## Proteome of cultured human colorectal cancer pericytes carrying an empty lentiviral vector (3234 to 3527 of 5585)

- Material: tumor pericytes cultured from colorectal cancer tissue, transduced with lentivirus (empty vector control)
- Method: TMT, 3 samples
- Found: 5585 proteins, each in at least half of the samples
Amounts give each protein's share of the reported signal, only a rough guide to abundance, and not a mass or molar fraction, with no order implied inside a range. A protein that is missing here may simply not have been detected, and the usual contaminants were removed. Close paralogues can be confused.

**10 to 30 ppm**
gene_name	protein
AARSD1	Alanyl-tRNA editing protein Aarsd1
ABI1	Abl interactor 1
ACAD11	Acyl-CoA dehydrogenase family member 11
ACOX1	Peroxisomal acyl-coenzyme A oxidase 1
AFG2A	ATPase family gene 2 protein homolog A
AK6	Adenylate kinase isoenzyme 6
AKAP13	A-kinase anchor protein 13
ALDH3A2	Aldehyde dehydrogenase family 3 member A2
AMPH	Amphiphysin
AP1S1	AP-1 complex subunit sigma-1A
ARHGEF12	Rho guanine nucleotide exchange factor 12
ARL8B	ADP-ribosylation factor-like protein 8B
ASF1A	Histone chaperone ASF1A
ATG12	Ubiquitin-like protein ATG12
ATG16L1	Autophagy-related protein 16-1
ATM	Serine-protein kinase ATM
ATP6AP2	Renin receptor
ATP6V0A1	V-type proton ATPase 116 kDa subunit a 1
ATP6V1D	V-type proton ATPase subunit D
ATP6V1F	V-type proton ATPase subunit F
ATP6V1G1	V-type proton ATPase subunit G 1
ATRIP	ATR-interacting protein
ATXN2	Ataxin-2
BCL10	B-cell lymphoma/leukemia 10
BRCC3	Lys-63-specific deubiquitinase BRCC36
BRD8	Bromodomain-containing protein 8
BRI3BP	BRI3-binding protein
C2CD2	C2 domain-containing protein 2
C8orf33	UPF0488 protein C8orf33
C9orf78	Splicing factor C9orf78
CASP4	Caspase-4
CASP6	Caspase-6
CASP8	Caspase-8
CC2D1B	Coiled-coil and C2 domain-containing protein 1B
CCDC59	Thyroid transcription factor 1-associated protein 26
CCNH	Cyclin-H
CD99	CD99 antigen
CDC20	Cell division cycle protein 20 homolog
CEBPB	CCAAT/enhancer-binding protein beta
CENPH	Centromere protein H
CENPV	Centromere protein V
CEP43	Centrosomal protein 43
CEPT1	Choline/ethanolaminephosphotransferase 1
CFAP36	Cilia- and flagella-associated protein 36
CHD8	Chromodomain-helicase-DNA-binding protein 8
CLEC2B	C-type lectin domain family 2 member B
CLGN	Calmegin
CMSS1	Protein CMSS1
CNOT10	CCR4-NOT transcription complex subunit 10
CNOT2	CCR4-NOT transcription complex subunit 2
CNOT7	CCR4-NOT transcription complex subunit 7
CNTNAP1	Contactin-associated protein 1
COG5	Conserved oligomeric Golgi complex subunit 5
COMMD3	COMM domain-containing protein 3
COMMD5	COMM domain-containing protein 5
COQ9	Ubiquinone biosynthesis protein COQ9, mitochondrial
COX6A1	Cytochrome c oxidase subunit 6A1, mitochondrial
COX7A2L	Cytochrome c oxidase subunit 7A2-like, mitochondrial
CPSF4	Cleavage and polyadenylation specificity factor subunit 4
CTTNBP2NL	CTTNBP2 N-terminal-like protein
CWC27	Spliceosome-associated protein CWC27 homolog
CWF19L1	CWF19-like protein 1
CYP20A1	Cytochrome P450 20A1
DAGLB	Diacylglycerol lipase-beta
DCBLD2	Discoidin, CUB and LCCL domain-containing protein 2
DERA	Deoxyribose-phosphate aldolase
DLG1	Disks large homolog 1
DNAJB12	DnaJ homolog subfamily B member 12
DNAJC1	DnaJ homolog subfamily C member 1
DOHH	Deoxyhypusine hydroxylase
DPAGT1	UDP-N-acetylglucosamine--dolichyl-phosphate N-acetylglucosaminephosphotransferase
ECSIT	Evolutionarily conserved signaling intermediate in Toll pathway, mitochondrial
EEF2K	Eukaryotic elongation factor 2 kinase
EIF4E2	Eukaryotic translation initiation factor 4E type 2
EIPR1	EARP and GARP complex-interacting protein 1
ELOA	Elongin-A
EOGT	EGF domain-specific O-linked N-acetylglucosamine transferase
EP300	Histone acetyltransferase p300
EPHB2	Ephrin type-B receptor 2
EPS15	Epidermal growth factor receptor substrate 15
ERCC1	DNA excision repair protein ERCC-1
ERCC3	General transcription and DNA repair factor IIH helicase/translocase subunit XPB
ERLEC1	Endoplasmic reticulum lectin 1
F3	Tissue factor
FAM114A2	Protein FAM114A2
FASTKD5	FAST kinase domain-containing protein 5, mitochondrial
FBN1	Fibrillin-1
FDX1	Adrenodoxin, mitochondrial
FNTA	Protein farnesyltransferase/geranylgeranyltransferase type-1 subunit alpha
FRG1	Protein FRG1
FXN	Frataxin, mitochondrial
GATAD2B	Transcriptional repressor p66-beta
GET4	Golgi to ER traffic protein 4 homolog
GGPS1	Geranylgeranyl pyrophosphate synthase
GLMN	Glomulin
GLYR1	Cytokine-like nuclear factor N-PAC
GNPDA2	Glucosamine-6-phosphate deaminase 2
GOSR1	Golgi SNAP receptor complex member 1
GPR89A	Golgi pH regulator A
GRAMD1A	Protein Aster-A
GSK3A	Glycogen synthase kinase-3 alpha
GTF2E2	Transcription initiation factor IIE subunit beta
GTF2H2	General transcription factor IIH subunit 2
GTF3C3	General transcription factor 3C polypeptide 3
GUSB	Beta-glucuronidase
H1-10	Histone H1.10
HAGH	Hydroxyacylglutathione hydrolase, mitochondrial
HEXIM1	Protein HEXIM1
HLA-H	Putative HLA class I histocompatibility antigen, alpha chain H
IER3IP1	Immediate early response 3-interacting protein 1
IFIH1	Interferon-induced helicase C domain-containing protein 1
IREB2	Iron-responsive element-binding protein 2
JAK1	Tyrosine-protein kinase JAK1
JMJD6	Bifunctional arginine demethylase and lysyl-hydroxylase JMJD6
KLHDC4	Kelch domain-containing protein 4
KRT8	Keratin, type II cytoskeletal 8
LCLAT1	Lysocardiolipin acyltransferase 1
LGALS8	Galectin-8
LIMD1	LIM domain-containing protein 1
LMCD1	LIM and cysteine-rich domains protein 1
LNPK	Endoplasmic reticulum junction formation protein lunapark
LSM14B	Protein LSM14 homolog B
LZTFL1	Leucine zipper transcription factor-like protein 1
LZTR1	Leucine-zipper-like transcriptional regulator 1
MACROD1	ADP-ribose glycohydrolase MACROD1
MACROH2A2	Core histone macro-H2A.2
MAN1A1	Mannosyl-oligosaccharide 1,2-alpha-mannosidase IA
MAP4K5	Mitogen-activated protein kinase kinase kinase kinase 5
MARS2	Methionine--tRNA ligase, mitochondrial
MBD3	Methyl-CpG-binding domain protein 3
MED4	Mediator of RNA polymerase II transcription subunit 4
METTL2B	tRNA N(3)-cytidine methyltransferase METTL2B
MGAT1	Alpha-1,3-mannosyl-glycoprotein 2-beta-N-acetylglucosaminyltransferase
MGAT2	Alpha-1,6-mannosyl-glycoprotein 2-beta-N-acetylglucosaminyltransferase
MGLL	Monoglyceride lipase
MIA2	Melanoma inhibitory activity protein 2
MICAL2	[F-actin]-monooxygenase MICAL2
MICU1	Calcium uptake protein 1, mitochondrial
MINPP1	Multiple inositol polyphosphate phosphatase 1
MLH1	DNA mismatch repair protein Mlh1
MON1B	Vacuolar fusion protein MON1 homolog B
MPHOSPH6	M-phase phosphoprotein 6
MPP1	55 kDa erythrocyte membrane protein
MRI1	Methylthioribose-1-phosphate isomerase
MRM3	rRNA methyltransferase 3, mitochondrial
MRPL2	Large ribosomal subunit protein uL2m
MRPL41	Large ribosomal subunit protein mL41
MRPL43	Large ribosomal subunit protein mL43
MRPL46	Large ribosomal subunit protein mL46
MRPL54	Large ribosomal subunit protein mL54
MRPS11	Small ribosomal subunit protein uS11m
MRPS25	Small ribosomal subunit protein mS25
MTA1	Metastasis-associated protein MTA1
MTERF4	Transcription termination factor 4, mitochondrial
MTMR6	Phosphatidylinositol-3,5-bisphosphate 3-phosphatase MTMR6
MYO9B	Unconventional myosin-IXb
NCAPG2	Condensin-2 complex subunit G2
NCBP2	Nuclear cap-binding protein subunit 2
NDC1	Nucleoporin NDC1
NDRG3	Protein NDRG3
NDUFA13	NADH dehydrogenase [ubiquinone] 1 alpha subcomplex subunit 13
NDUFAF4	NADH dehydrogenase [ubiquinone] 1 alpha subcomplex assembly factor 4
NDUFAF7	Protein arginine methyltransferase NDUFAF7, mitochondrial
NDUFB3	NADH dehydrogenase [ubiquinone] 1 beta subcomplex subunit 3
NDUFS5	NADH dehydrogenase [ubiquinone] iron-sulfur protein 5
NDUFS7	NADH dehydrogenase [ubiquinone] iron-sulfur protein 7, mitochondrial
NEK7	Serine/threonine-protein kinase Nek7
NEPRO	Nucleolus and neural progenitor protein
NOP53	Ribosome biogenesis protein NOP53
NSMCE3	Non-structural maintenance of chromosomes element 3 homolog
NT5C3A	Cytosolic 5'-nucleotidase 3A
OCIAD2	OCIA domain-containing protein 2
ORC2	Origin recognition complex subunit 2
ORC3	Origin recognition complex subunit 3
OVCA2	Esterase OVCA2
PAM16	Mitochondrial import inner membrane translocase subunit TIM16
PARD3	Partitioning defective 3 homolog
PARVB	Beta-parvin
PCBP3	Poly(rC)-binding protein 3
PCNP	PEST proteolytic signal-containing nuclear protein
PEX14	Peroxisomal membrane protein PEX14
PEX19	Peroxisomal biogenesis factor 19
PHF23	PHD finger protein 23
PHF6	PHD finger protein 6
PHLDB1	Pleckstrin homology-like domain family B member 1
PI4KA	Phosphatidylinositol 4-kinase alpha
PIGK	GPI-anchor transamidase
PIP4K2C	Phosphatidylinositol 5-phosphate 4-kinase type-2 gamma
PIP4P2	Type 2 phosphatidylinositol 4,5-bisphosphate 4-phosphatase
PMVK	Phosphomevalonate kinase
PNMA2	Paraneoplastic antigen Ma2
POLE3	DNA polymerase epsilon subunit 3
POLR2G	DNA-directed RNA polymerase II subunit RPB7
PPCS	Phosphopantothenate--cysteine ligase
PPP1R2	Protein phosphatase inhibitor 2
PPP1R9B	Neurabin-2
PRIM1	DNA primase small subunit
PRKAB1	5'-AMP-activated protein kinase subunit beta-1
PRKCI	Protein kinase C iota type
PRMT7	Protein arginine N-methyltransferase 7
PSMB10	Proteasome subunit beta type-10
PUDP	Pseudouridine-5'-phosphatase
QPCTL	Glutaminyl-peptide cyclotransferase-like protein
RAB23	Ras-related protein Rab-23
RALB	Ras-related protein Ral-B
RANBP9	Ran-binding protein 9
RAP1A	Ras-related protein Rap-1A
RASA1	Ras GTPase-activating protein 1
RB1	Retinoblastoma-associated protein
RBMX2	RNA-binding motif protein, X-linked 2
RDH13	Retinol dehydrogenase 13
RDH14	Retinol dehydrogenase 14
REEP3	Receptor expression-enhancing protein 3
RETSAT	All-trans-retinol 13,14-reductase
RND3	Rho-related GTP-binding protein RhoE
RNF25	E3 ubiquitin-protein ligase RNF25
RRAGA	Ras-related GTP-binding protein A
RRP7A	Ribosomal RNA-processing protein 7 homolog A
RTCA	RNA 3'-terminal phosphate cyclase
SAAL1	Protein SAAL1
SAMD9	Sterile alpha motif domain-containing protein 9
SCCPDH	Saccharopine dehydrogenase-like oxidoreductase
SCO2	Protein SCO2 homolog, mitochondrial
SCYL2	SCY1-like protein 2
SEL1L	Protein sel-1 homolog 1
SELENBP1	Methanethiol oxidase
SELENOO	Protein adenylyltransferase SelO, mitochondrial
SERPINB9	Serpin B9
SETD3	Actin-histidine N-methyltransferase
SH3GLB2	Endophilin-B2
SHPK	Sedoheptulokinase
SIN3B	Paired amphipathic helix protein Sin3b
SIPA1L1	Signal-induced proliferation-associated 1-like protein 1
SLC20A1	Sodium-dependent phosphate transporter 1
SLC25A20	Mitochondrial carnitine/acylcarnitine carrier protein
SLC29A1	Equilibrative nucleoside transporter 1
SLU7	Pre-mRNA-splicing factor SLU7
SMAD4	Mothers against decapentaplegic homolog 4
SMAD5	Mothers against decapentaplegic homolog 5
SMARCAD1	SWI/SNF-related matrix-associated actin-dependent regulator of chromatin subfamily A containing DEAD/H box 1
SMARCD1	SWI/SNF-related matrix-associated actin-dependent regulator of chromatin subfamily D member 1
SMC5	Structural maintenance of chromosomes protein 5
SMC6	Structural maintenance of chromosomes protein 6
SNAP29	Synaptosomal-associated protein 29
SNTB2	Beta-2-syntrophin
SRGAP1	SLIT-ROBO Rho GTPase-activating protein 1
SRSF4	Serine/arginine-rich splicing factor 4
STIM1	Stromal interaction molecule 1
STK4	Serine/threonine-protein kinase 4
STRN4	Striatin-4
SUMO2	Small ubiquitin-related modifier 2
SYNE3	Nesprin-3
TAF5	Transcription initiation factor TFIID subunit 5
THADA	tRNA (32-2'-O)-methyltransferase regulator THADA
THG1L	Probable tRNA(His) guanylyltransferase
THOC7	THO complex subunit 7
TIMM10	Mitochondrial import inner membrane translocase subunit Tim10
TLN2	Talin-2
TMEM209	Transmembrane protein 209
TMEM263	Transmembrane protein 263
TNFAIP3	Tumor necrosis factor alpha-induced protein 3
TOE1	Target of EGR1 protein 1
TOLLIP	Toll-interacting protein
TOX4	TOX high mobility group box family member 4
TPMT	Thiopurine S-methyltransferase
TRAPPC11	Trafficking protein particle complex subunit 11
TRIM16	Tripartite motif-containing protein 16
TRIR	Telomerase RNA component interacting RNase
TRMT2A	tRNA (uracil-5-)-methyltransferase homolog A
TRMT61A	tRNA (adenine(58)-N(1))-methyltransferase catalytic subunit TRMT61A
UAP1L1	UDP-N-acetylhexosamine pyrophosphorylase-like protein 1
UBA7	Ubiquitin-like modifier-activating enzyme 7
UBE2A	Ubiquitin-conjugating enzyme E2 A
UBE2C	Ubiquitin-conjugating enzyme E2 C
UBE2L6	Ubiquitin/ISG15-conjugating enzyme E2 L6
UBE2R2	Ubiquitin-conjugating enzyme E2 R2
UBFD1	Ubiquitin domain-containing protein UBFD1
UBL4A	Ubiquitin-like protein 4A
UBXN4	UBX domain-containing protein 4
USE1	Vesicle transport protein USE1
USP18	Ubl carboxyl-terminal hydrolase 18
VPS13C	Intermembrane lipid transfer protein VPS13C
VTI1B	Vesicle transport through interaction with t-SNAREs homolog 1B
WASHC3	WASH complex subunit 3
WDFY1	WD repeat and FYVE domain-containing protein 1
WDR45B	WD repeat domain phosphoinositide-interacting protein 3
XPNPEP3	Xaa-Pro aminopeptidase 3
XPO4	Exportin-4
XPO6	Exportin-6
XRCC4	DNA repair protein XRCC4
YIF1B	Protein YIF1B
ZMYM2	Zinc finger MYM-type protein 2
ZNF622	Cytoplasmic 60S subunit biogenesis factor ZNF622
ZNG1B	Zinc-regulated GTPase metalloprotein activator 1B